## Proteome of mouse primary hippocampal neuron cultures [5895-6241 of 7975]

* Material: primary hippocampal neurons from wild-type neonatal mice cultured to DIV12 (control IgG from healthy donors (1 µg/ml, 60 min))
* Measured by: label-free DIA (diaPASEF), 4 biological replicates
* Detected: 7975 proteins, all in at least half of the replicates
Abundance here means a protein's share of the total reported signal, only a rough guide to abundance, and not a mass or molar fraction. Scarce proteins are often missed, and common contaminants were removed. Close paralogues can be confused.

* Lyar (Cell growth-regulating nucleolar protein): 17 ppm
* Supt7l (STAGA complex 65 subunit gamma): 17 ppm
* Pus1 (Pseudouridylate synthase 1 homolog): 17 ppm
* Plekha1 (Pleckstrin homology domain-containing family A member 1): 17 ppm
* C2cd2 (C2 domain-containing protein 2): 17 ppm
* Chd6 (Chromodomain-helicase-DNA-binding protein 6): 17 ppm
* Helz (Probable helicase with zinc finger domain): 17 ppm
* Vcpkmt (Protein N-lysine methyltransferase METTL21D): 17 ppm
* Fkbp1b (Peptidyl-prolyl cis-trans isomerase FKBP1B): 17 ppm
* Kazn (Kazrin): 17 ppm
* Acvr1b (Activin receptor type-1B): 17 ppm
* Ncor1 (Nuclear receptor corepressor 1): 17 ppm
* Patl1 (Protein PAT1 homolog 1): 17 ppm
* Tmem164 (Transmembrane protein 164): 17 ppm
* Msrb2 (Methionine-R-sulfoxide reductase B2, mitochondrial): 17 ppm
* Usp40 (Ubiquitin carboxyl-terminal hydrolase 40): 17 ppm
* Usp35 (ubiquitinyl hydrolase 1): 17 ppm
* Sephs2 (Selenide, water dikinase 2): 17 ppm
* Znf280c (Zinc finger protein 280C): 17 ppm
* Cystm1 (Cysteine-rich and transmembrane domain-containing protein 1): 17 ppm
* Polb (DNA polymerase beta): 17 ppm
* Xylt1 (Xylosyltransferase 1): 17 ppm
* Slit2 (Slit homolog 2 protein): 17 ppm
* Palm3 (Paralemmin-3): 17 ppm
* Sgsm3 (Small G protein signaling modulator 3): 17 ppm
* Ctbp2 (C-terminal-binding protein 2): 17 ppm
* Dpy30 (Protein dpy-30 homolog): 17 ppm
* Rbm6 (RNA binding motif protein 6): 17 ppm
* Mrfap1 (MORF4 family-associated protein 1): 17 ppm
* Mief1 (Mitochondrial dynamics protein MID51): 17 ppm
* Timp2 (Metalloproteinase inhibitor 2): 17 ppm
* Slc7a6 (Y+L amino acid transporter 2): 17 ppm
* Uck1 (Uridine-cytidine kinase 1): 17 ppm
* Ints15 (Integrator complex subunit 15): 17 ppm
* Sh2b2 (SH2B adapter protein 2): 17 ppm
* Mgat5 (Alpha-1,6-mannosylglycoprotein 6-beta-N-acetylglucosaminyltransferase A): 17 ppm
* Jmjd6 (Bifunctional arginine demethylase and lysyl-hydroxylase JMJD6): 17 ppm
* Ccdc149 (Coiled-coil domain containing 149): 17 ppm
* Hs1bp3 (HCLS1-binding protein 3): 17 ppm
* Ppp1r16a (Protein phosphatase 1 regulatory subunit 16A): 17 ppm
* Kbtbd2 (Kelch repeat and BTB domain-containing protein 2): 17 ppm
* Dnajc30 (DnaJ homolog subfamily C member 30, mitochondrial): 17 ppm
* Ss18l1 (Calcium-responsive transactivator): 17 ppm
* Flrt2 (Leucine-rich repeat transmembrane protein FLRT2): 17 ppm
* Reep3 (Receptor expression-enhancing protein 3): 17 ppm
* Cxcl12 (Stromal cell-derived factor 1): 17 ppm
* Ercc1 (DNA excision repair protein ERCC-1): 17 ppm
* Ryr3 (Ryanodine receptor 3): 17 ppm
* Rdh10 (Retinol dehydrogenase 10): 17 ppm
* Pigg (GPI ethanolamine phosphate transferase 2): 17 ppm
* Bod1 (Biorientation of chromosomes in cell division protein 1): 17 ppm
* Cdc123 (Translation initiation factor eIF2 assembly protein): 17 ppm
* Rgs14 (Regulator of G-protein signaling 14): 17 ppm
* Pcdhb18 (Protocadherin beta-18): 17 ppm
* Washc3 (WASH complex subunit 3): 17 ppm
* Cul7 (Cullin-7): 17 ppm
* Extl3 (Exostosin-like 3): 17 ppm
* Sox10 (Transcription factor SOX-10): 17 ppm
* Crhbp (Corticotropin-releasing factor-binding protein): 17 ppm
* Rrp9 (U3 small nucleolar RNA-interacting protein 2): 17 ppm
* Traf4 (TNF receptor-associated factor 4): 17 ppm
* Eral1 (GTPase Era, mitochondrial): 17 ppm
* Rrm2b (Ribonucleoside-diphosphate reductase subunit M2 B): 17 ppm
* Anxa3 (Annexin A3): 17 ppm
* Adarb1 (Double-stranded RNA-specific editase 1): 17 ppm
* Plin3 (Perilipin-3): 17 ppm
* Cactin (Splicing factor Cactin): 17 ppm
* Glcci1 (Glucocorticoid-induced transcript 1 protein): 17 ppm
* Sil1 (Nucleotide exchange factor SIL1): 17 ppm
* Rbm33 (RNA-binding protein 33): 17 ppm
* Lrp11 (Low-density lipoprotein receptor-related protein 11): 17 ppm
* Selenow (Selenoprotein W): 17 ppm
* Bptf (Bromodomain PHD finger transcription factor): 16 ppm
* Tgoln1 (Trans-Golgi network integral membrane protein 1): 16 ppm
* Sh3rf1 (E3 ubiquitin-protein ligase SH3RF1): 16 ppm
* Rab3d (Ras-related protein Rab-3D): 16 ppm
* Hs6st1 (Heparan-sulfate 6-O-sulfotransferase 1): 16 ppm
* Yeats4 (YEATS domain-containing protein 4): 16 ppm
* Lsm11 (U7 snRNA-associated Sm-like protein LSm11): 16 ppm
* Dennd4a (DENN domain containing 4A): 16 ppm
* Stard5 (StAR-related lipid transfer protein 5): 16 ppm
* B3gat1 (Galactosylgalactosylxylosylprotein 3-beta-glucuronosyltransferase 1): 16 ppm
* Cfap410 (Cilia- and flagella-associated protein 410): 16 ppm
* Ttc13 (Tetratricopeptide repeat domain 13): 16 ppm
* Fgf13 (Fibroblast growth factor 13): 16 ppm
* Gab2 (GRB2-associated-binding protein 2): 16 ppm
* Ptbp3 (Polypyrimidine tract-binding protein 3): 16 ppm
* Gtf2e2 (General transcription factor IIE subunit 2): 16 ppm
* Actr8 (Actin-related protein 8): 16 ppm
* Arsa (Arylsulfatase A): 16 ppm
* Xrcc6 (X-ray repair cross-complementing protein 6): 16 ppm
* Rem2 (GTP-binding protein REM 2): 16 ppm
* Tmem115 (Transmembrane protein 115): 16 ppm
* Papola (Poly(A) polymerase alpha): 16 ppm
* Xylt2 (Xylosyltransferase 2): 16 ppm
* Rab40c (Ras-related protein Rab-40C): 16 ppm
* Sh3pxd2a (SH3 and PX domain-containing protein 2A): 16 ppm
* Prkcz (Protein kinase C zeta type): 16 ppm
* Stk11ip (Serine/threonine-protein kinase 11-interacting protein): 16 ppm
* Pak1ip1 (p21-activated protein kinase-interacting protein 1): 16 ppm
* Med15 (Mediator of RNA polymerase II transcription subunit 15): 16 ppm
* Clstn2 (Calsyntenin-2): 16 ppm
* Klhl26 (Kelch-like protein 26): 16 ppm
* Gria4 (Glutamate receptor 4): 16 ppm
* Usp43 (Ubiquitin carboxyl-terminal hydrolase 43): 16 ppm
* Plpp7 (Inactive phospholipid phosphatase 7): 16 ppm
* Dis3 (Exosome complex exonuclease RRP44): 16 ppm
* Cdk2ap1 (Cyclin-dependent kinase 2-associated protein 1): 16 ppm
* Nfyc (Nuclear transcription factor Y subunit gamma): 16 ppm
* Cxxc1 (CXXC-type zinc finger protein 1): 16 ppm
* Tmem169 (Transmembrane protein 169): 16 ppm
* Nob1 (RNA-binding protein NOB1): 16 ppm
* Ppil2 (RING-type E3 ubiquitin-protein ligase PPIL2): 16 ppm
* Atad2b (ATPase family, AAA domain containing 2B): 16 ppm
* Qtrt2 (Queuine tRNA-ribosyltransferase accessory subunit 2): 16 ppm
* Med4 (Mediator of RNA polymerase II transcription subunit 4): 16 ppm
* Snx29 (Sorting nexin-29): 16 ppm
* Tnip1 (TNFAIP3-interacting protein 1): 16 ppm
* Apaf1 (Apoptotic protease-activating factor 1): 16 ppm
* Wdr20 (WD repeat-containing protein 20): 16 ppm
* Rbp1 (Retinol-binding protein 1): 16 ppm
* Esf1 (ESF1 homolog): 16 ppm
* Lrrc4c (Leucine-rich repeat-containing protein 4C): 16 ppm
* Cox10 (Protoheme IX farnesyltransferase, mitochondrial): 16 ppm
* Tacc1 (Transforming acidic coiled-coil-containing protein 1): 16 ppm
* Mindy1 (Ubiquitin carboxyl-terminal hydrolase MINDY-1): 16 ppm
* Unkl (Putative E3 ubiquitin-protein ligase UNKL): 16 ppm
* Rbfox2 (RNA binding protein fox-1 homolog 2): 16 ppm
* Brd2 (Bromodomain-containing protein 2): 16 ppm
* Ctdnep1 (CTD nuclear envelope phosphatase 1): 16 ppm
* Ptms (Parathymosin): 16 ppm
* Rnf213 (E3 ubiquitin-protein ligase RNF213): 16 ppm
* Mki67 (Proliferation marker protein Ki-67): 16 ppm
* Rpl7l1 (Large ribosomal subunit protein uL30-like 1): 16 ppm
* Trmt61a (tRNA (adenine(58)-N(1))-methyltransferase catalytic subunit TRMT61A): 16 ppm
* Adcyap1r1 (Pituitary adenylate cyclase-activating polypeptide type I receptor): 16 ppm
* Shprh (E3 ubiquitin-protein ligase SHPRH): 16 ppm
* Rchy1 (RING finger and CHY zinc finger domain-containing protein 1): 16 ppm
* Taok3 (Serine/threonine-protein kinase TAO3): 16 ppm
* Fastkd1 (FAST kinase domain-containing protein 1, mitochondrial): 16 ppm
* Nudt16 (U8 snoRNA-decapping enzyme): 16 ppm
* Tor1b (Torsin-1B): 16 ppm
* Phkg1 (Phosphorylase b kinase gamma catalytic chain, skeletal muscle/heart isoform): 16 ppm
* Ppp3cc (Serine/threonine-protein phosphatase 2B catalytic subunit gamma isoform): 16 ppm
* Inpp5b (Type II inositol 1,4,5-trisphosphate 5-phosphatase): 16 ppm
* Cavin1 (Caveolae-associated protein 1): 16 ppm
* Tsc22d2 (TSC22 domain family protein 2): 16 ppm
* Tmem151a (Transmembrane protein 151A): 16 ppm
* Nop16 (Nucleolar protein 16): 16 ppm
* Ppp4r3b (Serine/threonine-protein phosphatase 4 regulatory subunit 3B): 16 ppm
* IntS13 (Integrator complex subunit 13): 16 ppm
* Chlsn (Cholesin): 16 ppm
* Znf622 (Cytoplasmic 60S subunit biogenesis factor ZNF622): 16 ppm
* Rundc1 (RUN domain-containing protein 1): 16 ppm
* Gdpd2 (Glycerophosphoinositol inositolphosphodiesterase GDPD2): 16 ppm
* Tor3a (Torsin-3A): 16 ppm
* Kif1c (Kinesin-like protein KIF1C): 16 ppm
* Inip (SOSS complex subunit C): 16 ppm
* Slc20a2 (Sodium-dependent phosphate transporter 2): 16 ppm
* Cep131 (Centrosomal protein of 131 kDa): 16 ppm
* Arhgef18 (Rho guanine nucleotide exchange factor 18): 16 ppm
* Ntng1 (Netrin-G1): 16 ppm
* Samd12 (Sterile alpha motif domain-containing protein 12): 16 ppm
* Ehd4 (EH domain-containing protein 4): 16 ppm
* Lmcd1 (LIM and cysteine-rich domains protein 1): 16 ppm
* Mau2 (MAU2 chromatid cohesion factor homolog): 16 ppm
* Spred3 (Sprouty-related, EVH1 domain-containing protein 3): 16 ppm
* Svip (Small VCP/p97-interacting protein): 16 ppm
* Pptc7 (Protein phosphatase PTC7 homolog): 16 ppm
* Tdrp (Testis development-related protein): 16 ppm
* Cyb5r4 (Cytochrome b5 reductase 4): 16 ppm
* Ptpn3 (Tyrosine-protein phosphatase non-receptor type 3): 16 ppm
* Hpf1 (Histone PARylation factor 1): 16 ppm
* Tbc1d25 (TBC1 domain family member 25): 16 ppm
* Zmym2 (Zinc finger MYM-type protein 2): 16 ppm
* Ugt1a6 (UDP-glucuronosyltransferase 1A6): 16 ppm
* Dynlt3 (Dynein light chain Tctex-type 3): 16 ppm
* Pdf (Peptide deformylase, mitochondrial): 16 ppm
* Tamalin (General receptor for phosphoinositides 1-associated scaffold protein): 16 ppm
* Rcn3 (Reticulocalbin-3): 16 ppm
* Tmf1 (TATA element modulatory factor): 16 ppm
* Chka (Choline kinase alpha): 16 ppm
* Nwd1 (NACHT domain- and WD repeat-containing protein 1): 16 ppm
* Abtb3 (Ankyrin repeat- and BTB/POZ domain-containing protein 3): 16 ppm
* Dguok (Deoxyguanosine kinase, mitochondrial): 16 ppm
* Tyw3 (tRNA wybutosine-synthesizing protein 3 homolog): 16 ppm
* Tbc1d8b (TBC1 domain family member 8B): 16 ppm
* Fbxl4 (F-box/LRR-repeat protein 4): 16 ppm
* Hmbs (Porphobilinogen deaminase): 16 ppm
* Ptcd2 (Pentatricopeptide repeat-containing protein 2, mitochondrial): 16 ppm
* Isy1 (Pre-mRNA-splicing factor ISY1 homolog): 16 ppm
* Tgs1 (Trimethylguanosine synthase): 16 ppm
* Pld2 (Phospholipase D2): 16 ppm
* Cnnm1 (Metal transporter CNNM1): 16 ppm
* Spg11 (Spatacsin): 16 ppm
* Tmem219 (Insulin-like growth factor-binding protein 3 receptor): 16 ppm
* Begain (Brain-enriched guanylate kinase-associated protein): 16 ppm
* Sbno1 (Protein strawberry notch homolog 1): 16 ppm
* Rasgef1a (RasGEF domain family, member 1A): 16 ppm
* Rlig1 (RNA ligase 1): 16 ppm
* Tmem176b (Transmembrane protein 176B): 16 ppm
* Tpgs2 (Tubulin polyglutamylase complex subunit 2): 16 ppm
* Tmem192 (Transmembrane protein 192): 16 ppm
* Bloc1s5 (Biogenesis of lysosome-related organelles complex 1 subunit 5): 16 ppm
* Atp13a2 (Polyamine-transporting ATPase 13A2): 16 ppm
* Tbc1d23 (TBC1 domain family member 23): 16 ppm
* Mef2d (Myocyte-specific enhancer factor 2D): 16 ppm
* Eml6 (Echinoderm microtubule-associated protein-like 6): 16 ppm
* Jph3 (Junctophilin-3): 16 ppm
* Pign (GPI ethanolamine phosphate transferase 1): 16 ppm
* Sema4b (Semaphorin-4B): 16 ppm
* Ube2g2 (Ubiquitin-conjugating enzyme E2 G2): 16 ppm
* Sorbs3 (Vinexin): 16 ppm
* Zc3h7a (Zinc finger CCCH type containing 7 A): 16 ppm
* Acss3 (Acyl-CoA synthetase short-chain family member 3, mitochondrial): 16 ppm
* Utp4 (U3 small nucleolar RNA-associated protein 4 homolog): 16 ppm
* B3gnt6 (Acetylgalactosaminyl-O-glycosyl-glycoprotein beta-1,3-N-acetylglucosaminyltransferase): 16 ppm
* Jpt2 (Jupiter microtubule associated homolog 2): 16 ppm
* Mdn1 (Midasin): 15 ppm
* Slc7a2 (Cationic amino acid transporter 2): 15 ppm
* Rbfa (Putative ribosome-binding factor A, mitochondrial): 15 ppm
* Atg4c (Cysteine protease ATG4C): 15 ppm
* Ncoa2 (Nuclear receptor coactivator 2): 15 ppm
* Tbpl1 (TATA box-binding protein-like 1): 15 ppm
* Tmem260 (Protein O-mannosyl-transferase TMEM260): 15 ppm
* Nicn1 (Nicolin-1): 15 ppm
* Dtd2 (D-aminoacyl-tRNA deacylase 2): 15 ppm
* Rbm28 (RNA-binding protein 28): 15 ppm
* Pom121 (Nuclear envelope pore membrane protein POM 121): 15 ppm
* Smug1 (Single-strand selective monofunctional uracil DNA glycosylase): 15 ppm
* Vrk1 (Serine/threonine-protein kinase VRK1): 15 ppm
* Cwc27 (Spliceosome-associated protein CWC27 homolog): 15 ppm
* Gemin7 (Gem-associated protein 7): 15 ppm
* Nipbl (Nipped-B-like protein): 15 ppm
* Wtap (Pre-mRNA-splicing regulator WTAP): 15 ppm
* Ptp4a3 (Protein tyrosine phosphatase type IVA 3): 15 ppm
* Neurl4 (Neuralized-like protein 4): 15 ppm
* Dipk2a (Divergent protein kinase domain 2A): 15 ppm
* TCAIM (T-cell activation inhibitor, mitochondrial): 15 ppm
* Psme3ip1 (PSME3-interacting protein): 15 ppm
* Npr3 (Atrial natriuretic peptide receptor 3): 15 ppm
* Tlk2 (Serine/threonine-protein kinase tousled-like 2): 15 ppm
* Hapln4 (Hyaluronan and proteoglycan link protein 4): 15 ppm
* Kdm2a (Lysine-specific demethylase 2A): 15 ppm
* Sh2d3c (SH2 domain-containing protein 3C): 15 ppm
* Klhl42 (Kelch-like protein 42): 15 ppm
* Cnih2 (Protein cornichon homolog 2): 15 ppm
* Abcg4 (ATP-binding cassette subfamily G member 4): 15 ppm
* Mcoln1 (Mucolipin-1): 15 ppm
* Dhtkd1 (2-oxoadipate dehydrogenase complex component E1): 15 ppm
* Nop9 (Nucleolar protein 9): 15 ppm
* Ctsl (Procathepsin L): 15 ppm
* Dcaf11 (DDB1- and CUL4-associated factor 11): 15 ppm
* Thoc7 (THO complex subunit 7 homolog): 15 ppm
* Jakmip3 (Janus kinase and microtubule-interacting protein 3): 15 ppm
* Herpud2 (Homocysteine-responsive endoplasmic reticulum-resident ubiquitin-like domain member 2 protein): 15 ppm
* Fam114a1 (Protein Noxp20): 15 ppm
* Pank2 (Pantothenate kinase 2, mitochondrial): 15 ppm
* Sp3 (Transcription factor Sp3): 15 ppm
* Pigh (Phosphatidylinositol N-acetylglucosaminyltransferase subunit H): 15 ppm
* Rnf123 (E3 ubiquitin-protein ligase RNF123): 15 ppm
* Fam168a (Protein FAM168A): 15 ppm
* Unc79 (Protein unc-79 homolog): 15 ppm
* Frg1 (Protein FRG1): 15 ppm
* Serinc5 (Serine incorporator 5): 15 ppm
* Ccn3 (CCN family member 3): 15 ppm
* Btbd9 (BTB/POZ domain-containing protein 9): 15 ppm
* Noc2l (Nucleolar complex protein 2 homolog): 15 ppm
* Dpagt1 (UDP-N-acetylglucosamine--dolichyl-phosphate N-acetylglucosaminephosphotransferase): 15 ppm
* Afg2b (ATPase family gene 2 protein homolog B): 15 ppm
* Fam131a (Protein FAM131A): 15 ppm
* Phf2 (Lysine-specific demethylase PHF2): 15 ppm
* Sgsm2 (Small G protein signaling modulator 2): 15 ppm
* Utp14a (U3 small nucleolar RNA-associated protein 14 homolog A): 15 ppm
* Pdss1 (All trans-polyprenyl-diphosphate synthase PDSS1): 15 ppm
* Sorcs3 (VPS10 domain-containing receptor SorCS3): 15 ppm
* Ogfod1 (Prolyl 3-hydroxylase OGFOD1): 15 ppm
* Cstpp1 (Centriolar satellite-associated tubulin polyglutamylase complex regulator 1): 15 ppm
* Mttp (Microsomal triglyceride transfer protein large subunit): 15 ppm
* Mturn (Maturin): 15 ppm
* Vamp1 (Vesicle-associated membrane protein 1): 15 ppm
* Rab26 (Ras-related protein Rab-26): 15 ppm
* Tmem147 (BOS complex subunit TMEM147): 15 ppm
* Cacul1 (CDK2-associated and cullin domain-containing protein 1): 15 ppm
* Abcg2 (Broad substrate specificity ATP-binding cassette transporter ABCG2): 15 ppm
* Akap11 (A kinase (PRKA) anchor protein 11): 15 ppm
* Map3k13 (Mitogen-activated protein kinase kinase kinase 13): 15 ppm
* Bod1l (Biorientation of chromosomes in cell division protein 1-like 1): 15 ppm
* Snrnp27 (U4/U6.U5 small nuclear ribonucleoprotein 27 kDa protein): 15 ppm
* Mib2 (E3 ubiquitin-protein ligase MIB2): 15 ppm
* Uap1 (UDP-N-acetylhexosamine pyrophosphorylase): 15 ppm
* Sra1 (Steroid receptor RNA activator 1): 15 ppm
* Rtkn (Rhotekin): 15 ppm
* Dpm3 (Dolichol-phosphate mannosyltransferase subunit 3): 15 ppm
* Mrm2 (rRNA methyltransferase 2, mitochondrial): 15 ppm
* Pusl1 (tRNA pseudouridine synthase-like 1): 15 ppm
* Syne2 (Nesprin-2): 15 ppm
* Secisbp2l (Selenocysteine insertion sequence-binding protein 2-like): 15 ppm
* St7 (Suppressor of tumorigenicity 7 protein): 15 ppm
* Arl14ep (ARL14 effector protein): 15 ppm
* Slc12a6 (Solute carrier family 12 member 6): 15 ppm
* Fkbp9 (Peptidyl-prolyl cis-trans isomerase FKBP9): 15 ppm
* Tab2 (TGF-beta-activated kinase 1 and MAP3K7-binding protein 2): 15 ppm
* Prkab1 (5'-AMP-activated protein kinase subunit beta-1): 15 ppm
* Fam107b (Protein FAM107B): 15 ppm
* Utrn (Utrophin): 15 ppm
* Rwdd2a (RWD domain-containing protein 2A): 15 ppm
* Sfrp1 (Secreted frizzled-related protein 1): 15 ppm
* Npr2 (Atrial natriuretic peptide receptor 2): 15 ppm
* Cbx6 (Chromobox protein homolog 6): 15 ppm
* Atp13a3 (Polyamine-transporting ATPase 13A3): 15 ppm
* Zfyve21 (Zinc finger FYVE domain-containing protein 21): 15 ppm
* Notch3 (Neurogenic locus notch homolog protein 3): 15 ppm
* Rrp7a (Ribosomal RNA-processing protein 7 homolog A): 15 ppm
* Adamts3 (A disintegrin-like and metallopeptidase (reprolysin type) with thrombospondin type 1 motif, 3): 15 ppm
* Csnk1g2 (Casein kinase I isoform gamma-2): 15 ppm
* Gpx8 (Probable glutathione peroxidase 8): 15 ppm
* Glce (D-glucuronyl C5-epimerase): 15 ppm
* Cog6 (Conserved oligomeric Golgi complex subunit 6): 15 ppm
* Cyb5d2 (Neuferricin): 15 ppm
* Gulp1 (PTB domain-containing engulfment adapter protein 1): 15 ppm
* Ssu72 (RNA polymerase II subunit A C-terminal domain phosphatase SSU72): 15 ppm
* Lrrtm2 (Leucine-rich repeat transmembrane neuronal protein 2): 15 ppm
* Vma12 (Vacuolar ATPase assembly protein VMA12): 15 ppm
* Dhx32 (Putative pre-mRNA-splicing factor ATP-dependent RNA helicase DHX32): 15 ppm
* Phrf1 (PHD and RING finger domain-containing protein 1): 15 ppm
* Cacng4 (Voltage-dependent calcium channel gamma-4 subunit): 15 ppm
* Samhd1 (Deoxynucleoside triphosphate triphosphohydrolase SAMHD1): 15 ppm
* Khdrbs2 (KH domain-containing, RNA-binding, signal transduction-associated protein 2): 15 ppm
* Unc5d (Netrin receptor UNC5D): 15 ppm
* Fbxo42 (F-box only protein 42): 15 ppm
* Fchsd1 (F-BAR and double SH3 domains protein 1): 15 ppm
* Dennd4c (DENN domain-containing protein 4C): 15 ppm
* Ivns1abp (Influenza virus NS1A-binding protein homolog): 15 ppm
* Tmem259 (Membralin): 15 ppm
* Med24 (Mediator of RNA polymerase II transcription subunit 24): 15 ppm
* Ercc3 (General transcription and DNA repair factor IIH helicase/translocase subunit XPB): 15 ppm
* Borcs6 (BLOC-1-related complex subunit 6): 15 ppm
* Pla2g6 (85/88 kDa calcium-independent phospholipase A2): 15 ppm
* Tmsb15b1 (Thymosin beta): 15 ppm
* Entpd5 (Ectonucleoside triphosphate diphosphohydrolase 5): 15 ppm
* Zmat3 (Zinc finger matrin-type protein 3): 15 ppm
* Nat8l (N-acetylaspartate synthetase): 15 ppm
* Ralgapa2 (Ral GTPase-activating protein subunit alpha-2): 15 ppm
* Ankrd13b (Ankyrin repeat domain-containing protein 13B): 15 ppm
* Rab28 (Ras-related protein Rab-28): 15 ppm
* Cd38 (ADP-ribosyl cyclase/cyclic ADP-ribose hydrolase 1): 15 ppm